**Fecal metabolites of C57BL/6 mice colonized with Altered Schaedler Flora compared with germ-free mice (C18 negative-mode LC-MS)**

Fecal pellets from adult C57BL/6 mice carrying the Altered Schaedler Flora, a defined consortium of eight bacterial strains, were compared with pellets from germ-free mice. Both groups contain animals from a female and a male cage. Metabolites were measured by untargeted reversed-phase LC-MS in negative ion mode. Comparing these groups shows which fecal metabolites depend on even a simple bacterial community.

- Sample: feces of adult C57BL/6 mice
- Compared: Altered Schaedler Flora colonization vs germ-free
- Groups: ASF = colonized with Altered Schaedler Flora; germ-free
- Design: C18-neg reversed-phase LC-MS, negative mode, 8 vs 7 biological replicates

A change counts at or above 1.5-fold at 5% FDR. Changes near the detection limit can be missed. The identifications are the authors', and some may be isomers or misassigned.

Of 80 compounds tested, 15 were higher and 5 lower in “ASF” than in “germ-free”.

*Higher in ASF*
beta-Muricholic acid: 310×; 4-Hydroxyphenylacetic acid: 110×; Phenyllactic acid: 39×; Lipoxin A5: 15×; Resolvin E1: 7.6×; Taurodeoxycholic acid: 7.1×; N-Formylmethionine: 7×; Indoleacetic acid: 2.9×.
3-Hydroxyhexanoic acid: 2.7×; Deoxycholic acid: 2.7×; N-Acetyltyrosine: 2.3×; Palmitoylethanolamide: 2.2×; Phenylacetylglutamine: 1.9×; 3-Hydroxyoctanoic acid: 1.6×; N-Acetylalanine: 1.6×.

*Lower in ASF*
Ribothymidine: 18×; Docosahexaenoic acid: 2.1×; EPA: 1.9×; Arachidonic acid: 1.9×; Tetradecanedioic acid: 1.5×.

Unconjugated beta-muricholic acid rises most strongly, consistent with bacterial removal of taurine from bile acids. Deoxycholic acid increases only modestly, which suggests this minimal community does little 7α-dehydroxylation. Microbial products of aromatic amino acids rise, strongly for 4-hydroxyphenylacetic and phenyllactic acid and more modestly for indoleacetic acid.